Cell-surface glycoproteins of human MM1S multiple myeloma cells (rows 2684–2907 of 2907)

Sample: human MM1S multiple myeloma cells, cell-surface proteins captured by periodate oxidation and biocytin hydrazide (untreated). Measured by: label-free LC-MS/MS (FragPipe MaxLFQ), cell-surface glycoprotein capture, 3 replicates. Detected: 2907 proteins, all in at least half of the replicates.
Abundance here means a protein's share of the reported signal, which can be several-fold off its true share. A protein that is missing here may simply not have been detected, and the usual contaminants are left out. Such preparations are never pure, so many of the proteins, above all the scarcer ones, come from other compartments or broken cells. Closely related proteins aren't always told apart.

rank,gene name,share (ppm),detected in,usual location
2684,CDC16,46,2/3,cytoplasm and cytoskeleton
2685,GSR,46,2/3,mitochondrion and cytoplasm
2686,TTC13,46,2/3,
2687,ATG4A,46,3/3,cytoplasm
2688,DNAJC5,46,3/3,cytoplasm and cytosol
2689,AARS2,45,3/3,mitochondrion
2690,TTC27,45,3/3,
2691,STUB1,45,2/3,cytoplasm and nucleus
2692,SEL1L3,45,3/3,membrane
2693,ARAP1,45,2/3,cytoplasm and Golgi
2694,PPFIA1,45,2/3,cytoplasm and cell cortex
2695,PTEN,45,2/3,cytoplasm and nucleus
2696,MGAT5,45,3/3,Golgi and secreted
2697,IFIH1,45,2/3,cytoplasm and nucleus
2698,TRAF2,45,2/3,cytoplasm
2699,MICA,45,2/3,cell membrane and cytoplasm
2700,SPATS2,45,3/3,cytoplasm
2701,ERCC3,45,3/3,nucleus
2702,PCIF1,45,3/3,nucleus
2703,LARP4,45,3/3,cytoplasm and stress granule
2704,ASAP1,44,3/3,cytoplasm and membrane
2705,MOSPD2,44,2/3,endoplasmic reticulum
2706,CAB39,44,3/3,cytoplasm
2707,EIF2AK3,44,3/3,endoplasmic reticulum
2708,COPS7A,44,2/3,cytoplasm and nucleus
2709,KIDINS220,44,2/3,membrane and late endosome
2710,STAT3,44,3/3,cytoplasm and nucleus
2711,AGFG1,44,2/3,nucleus and cytoplasmic vesicle
2712,FANCD2,44,3/3,nucleus
2713,TMEM63B,44,3/3,cell membrane and endoplasmic reticulum
2714,DCP1A,44,3/3,cytoplasm and p-body
2715,DIAPH2,44,3/3,cytoplasm and cytosol
2716,DDX54,44,3/3,nucleus and nucleolus
2717,AKAP9,44,2/3,Golgi and cytoplasm
2718,UFC1,43,2/3,
2719,MRPS11,43,2/3,mitochondrion
2720,PRRT3,43,2/3,membrane
2721,BMI1,43,3/3,nucleus and cytoplasm
2722,CSNK1E,43,3/3,cytoplasm and nucleus
2723,EXOC6,43,2/3,cytoplasm and perinuclear region
2724,CYB5R4,43,3/3,endoplasmic reticulum
2725,PPP4R3B,43,2/3,cytoplasm and cytoskeleton
2726,GGCX,43,2/3,endoplasmic reticulum
2727,CTNNB1,43,2/3,cytoplasm and nucleus
2728,ETFDH,43,2/3,mitochondrion
2729,PPP2R5D,43,2/3,cytoplasm and nucleus
2730,PPP5C,42,2/3,nucleus and cytoplasm
2731,CHST12,42,3/3,Golgi
2732,ESF1,42,2/3,nucleus and nucleolus
2733,CLCN3,42,3/3,early endosome membrane and late endosome membrane
2734,FAM98B,42,2/3,nucleus and cytoplasm
2735,DHX33,42,2/3,nucleus and nucleolus
2736,TFG,42,2/3,endoplasmic reticulum
2737,ZMYND8,42,2/3,nucleus and chromosome
2738,RRAGA,42,2/3,cytoplasm and nucleus
2739,MSH3,42,2/3,
2740,NOL6,42,3/3,nucleus and nucleolus
2741,PRIM2,42,2/3,
2742,ORC3,41,2/3,nucleus and chromosome
2743,ERCC6L,41,3/3,chromosome and centromere
2744,NMRK1,41,2/3,
2745,LRP1,41,3/3,cell membrane and membrane
2746,PIK3C2A,41,3/3,cell membrane and cytoplasmic vesicle
2747,WWP2,41,3/3,nucleus
2748,RRP1,41,2/3,nucleus and nucleolus
2749,MMUT,41,2/3,mitochondrion and cytoplasm
2750,ABHD14B,41,2/3,cytoplasm and nucleus
2751,SRI,41,2/3,cytoplasm and sarcoplasmic reticulum membrane
2752,PAK2,41,2/3,cytoplasm and nucleus
2753,SLIT2,41,3/3,secreted
2754,BPNT1,41,2/3,
2755,ERAL1,41,2/3,mitochondrion
2756,PGAP6,41,2/3,cell membrane and lysosome
2757,SEC14L1,41,2/3,cytoplasm and Golgi
2758,NACC1,40,2/3,nucleus and cytoplasm
2759,CWC22,40,2/3,nucleus
2760,ATP6V1E1,40,2/3,apical cell membrane and cytoplasmic vesicle
2761,SLC43A1,40,2/3,cell membrane and apical cell membrane
2762,C3,40,2/3,secreted and cell surface
2763,HIBADH,40,3/3,mitochondrion
2764,BAZ2A,40,2/3,nucleus and nucleolus
2765,PATL1,40,2/3,cytoplasm and p-body
2766,TIMM17B,40,2/3,mitochondrion
2767,EIF2A,39,2/3,
2768,KLHL6,39,3/3,
2769,FOCAD,39,2/3,cell junction and focal adhesion
2770,SEMA7A,39,3/3,cell membrane
2771,TPST2,39,2/3,Golgi
2772,ORC4,39,2/3,nucleus
2773,UQCC1,39,2/3,mitochondrion and cytoplasmic vesicle
2774,PRKACB,39,2/3,cytoplasm and cell membrane
2775,FBXO22,38,2/3,cytoplasm and nucleus
2776,PSMB9,38,2/3,cytoplasm and nucleus
2777,CC2D1A,38,2/3,cytoplasm and nucleus
2778,DARS2,38,2/3,mitochondrion
2779,SNX27,38,3/3,early endosome membrane and cytoplasm
2780,ATP6V1F,38,2/3,cytoplasmic vesicle and secretory vesicle
2781,TRNT1,38,2/3,mitochondrion and cytoplasm
2782,GLB1,38,2/3,lysosome and cytoplasm
2783,NDUFB9,38,2/3,mitochondrion
2784,TTI2,38,2/3,
2785,ELOVL1,38,2/3,endoplasmic reticulum
2786,MCEE,38,2/3,mitochondrion
2787,PRUNE1,38,2/3,cytoplasm and nucleus
2788,ATG9A,38,3/3,preautophagosomal structure membrane and cytoplasmic vesicle
2789,PLCL2,38,2/3,cytoplasm
2790,CMTR1,38,3/3,nucleus
2791,KIF15,38,3/3,cytoplasm and cytoskeleton
2792,RAB33B,38,2/3,Golgi and preautophagosomal structure membrane
2793,YARS2,37,2/3,mitochondrion
2794,UTP14A,37,2/3,nucleus and nucleolus
2795,AAK1,37,2/3,cell membrane and membrane
2796,PEBP1,37,2/3,cytoplasm
2797,SLU7,37,2/3,nucleus and cytoplasm
2798,VPS26B,36,2/3,cytoplasm and membrane
2799,GEMIN4,36,2/3,cytoplasm and nucleus
2800,COG3,36,2/3,Golgi
2801,EXD2,36,2/3,mitochondrion and nucleus
2802,PDE12,36,2/3,mitochondrion
2803,L2HGDH,36,2/3,mitochondrion
2804,QRSL1,36,2/3,mitochondrion
2805,WNK1,36,2/3,cytoplasm and nucleus
2806,TOE1,36,2/3,nucleus and nucleolus
2807,RNASEL,36,2/3,cytoplasm and mitochondrion
2808,RINT1,36,2/3,cytoplasm and endoplasmic reticulum
2809,ANKZF1,36,2/3,cytoplasm
2810,MTFP1,36,2/3,mitochondrion
2811,ANKRD28,36,2/3,nucleus and nucleoplasm
2812,SERPINB6,35,2/3,cytoplasm
2813,HLA-F,35,2/3,cell membrane and early endosome membrane
2814,KRIT1,35,2/3,cytoplasm and cytoskeleton
2815,ACADSB,35,2/3,mitochondrion
2816,PLXNA3,35,3/3,cell membrane
2817,MEN1,35,2/3,nucleus
2818,RMDN3,35,2/3,mitochondrion and cytoplasm
2819,PXK,35,2/3,cytoplasm and cell membrane
2820,CPT2,35,2/3,mitochondrion
2821,BCS1L,34,2/3,mitochondrion
2822,AIFM2,34,2/3,lipid droplet and cell membrane
2823,SYNRG,34,2/3,cytoplasm and Golgi
2824,STEAP3,34,2/3,endosome membrane
2825,ERCC2,34,2/3,nucleus and cytoplasm
2826,GMPPB,34,2/3,cytoplasm
2827,RAPGEF6,34,2/3,cytoplasm and cell membrane
2828,PRRC2C,34,2/3,cytoplasm and stress granule
2829,ORC2,34,2/3,nucleus
2830,ADA2,34,2/3,secreted
2831,PEX16,33,2/3,peroxisome
2832,KDM3B,33,2/3,nucleus
2833,C4A,33,2/3,secreted and synapse
2834,PLEK,33,2/3,
2835,TIGIT,33,2/3,cell membrane
2836,GUK1,33,2/3,photoreceptor inner segment and cytoplasm
2837,ISOC1,33,2/3,
2838,FRMD6,32,2/3,cytoplasm and cell membrane
2839,TRAPPC10,32,2/3,Golgi
2840,SPTLC2,32,2/3,endoplasmic reticulum
2841,TRAPPC2,32,2/3,cytoplasm and perinuclear region
2842,HELZ,32,2/3,nucleus
2843,NCAPG2,32,2/3,nucleus
2844,FAM171B,32,2/3,cytoplasmic granule and membrane
2845,UFD1,32,2/3,nucleus and cytoplasm
2846,RPAP1,31,2/3,nucleus
2847,CNNM2,31,2/3,cell membrane
2848,UROD,31,2/3,cytoplasm and cytosol
2849,MDP1,31,2/3,
2850,UXS1,31,2/3,Golgi
2851,SIDT2,31,2/3,lysosome and cell membrane
2852,DNTTIP2,31,2/3,nucleus and nucleolus
2853,ZC3H7B,31,2/3,nucleus
2854,UNC13B,31,3/3,cytoplasm and membrane
2855,GK,31,2/3,mitochondrion and nucleus
2856,SLC39A7,31,2/3,endoplasmic reticulum and Golgi
2857,NOA1,30,2/3,mitochondrion
2858,ANAPC1,30,2/3,
2859,ARFGEF3,30,2/3,cytoplasm and cytoplasmic vesicle
2860,AFDN,30,2/3,cell junction and adherens junction
2861,TEFM,30,2/3,mitochondrion
2862,RPTOR,30,2/3,lysosome and cytoplasm
2863,ISG20,30,2/3,nucleus and nucleolus
2864,DGLUCY,30,2/3,mitochondrion
2865,PHF8,30,2/3,nucleus and nucleolus
2866,CPSF1,30,2/3,nucleus and nucleoplasm
2867,ARMH3,30,2/3,Golgi and cytoplasm
2868,CDYL,29,2/3,nucleus and chromosome
2869,POP1,29,2/3,nucleus and nucleolus
2870,TNFRSF10B,29,2/3,membrane
2871,NIPSNAP3A,29,2/3,cytoplasm and cytosol
2872,VPS33B,29,2/3,late endosome membrane and lysosome
2873,EXOC1,28,2/3,midbody and midbody ring
2874,EPB41L1,28,2/3,cytoplasm and cytoskeleton
2875,RBM17,28,2/3,nucleus
2876,INTS11,28,2/3,nucleus and cytoplasm
2877,TSG101,28,2/3,cytoplasm and early endosome membrane
2878,FDXR,28,2/3,mitochondrion
2879,VAMP8,27,2/3,lysosome and early endosome membrane
2880,BECN1,27,2/3,cytoplasm and Golgi
2881,SETD1A,27,2/3,nucleus and chromosome
2882,FAT1,27,2/3,cell membrane and nucleus
2883,GAS2,27,2/3,cytoplasm and cytoskeleton
2884,SERPINF1,27,2/3,secreted and melanosome
2885,PSMB6,27,2/3,cytoplasm and nucleus
2886,PDPK1,27,2/3,cytoplasm and nucleus
2887,STK11IP,26,2/3,cytoplasm
2888,LRRC1,26,2/3,cytoplasm and membrane
2889,GTPBP1,26,2/3,cytoplasm
2890,MLH1,26,2/3,nucleus and chromosome
2891,KIF14,25,2/3,nucleus and cytoplasm
2892,NCAPD3,25,2/3,nucleus
2893,CHD1,25,2/3,nucleus and cytoplasm
2894,RPUSD3,24,2/3,mitochondrion
2895,TONSL,24,2/3,nucleus and chromosome
2896,ITGAM,24,2/3,cell membrane and membrane raft
2897,HPS5,24,2/3,cytoplasm and cytosol
2898,LARGE1,24,2/3,Golgi
2899,RDH13,24,2/3,mitochondrion
2900,BRAT1,23,2/3,nucleus and cytoplasm
2901,PIP4K2C,23,2/3,endoplasmic reticulum and cytoplasm
2902,PEA15,23,2/3,cytoplasm
2903,EHBP1L1,23,2/3,endosome
2904,ADK,23,2/3,nucleus and cytoplasm
2905,ULK3,22,2/3,cytoplasm
2906,USP4,20,2/3,cytoplasm and nucleus
2907,GTF2H4,20,2/3,nucleus